**XP_005663429.1 (tropomyosin alpha-3 chain isoform X13), Sus scrofa**

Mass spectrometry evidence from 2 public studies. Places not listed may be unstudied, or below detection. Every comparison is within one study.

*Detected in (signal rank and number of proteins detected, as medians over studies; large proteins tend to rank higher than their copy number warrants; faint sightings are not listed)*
- heart | #85 of 900 (1 study)
- skeletal muscle | #780 of 1800 (2 studies, 700 to 860)
- skeletal muscle (upper arm) | #890 of 1600 (1 study)
- skeletal muscle (thigh) | #980 of 1700 (1 study)

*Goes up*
- skeletal muscle of domestic pigs; DMD exon 52 deletion vs wild type, younger than 1 week: 1.8× (n=4)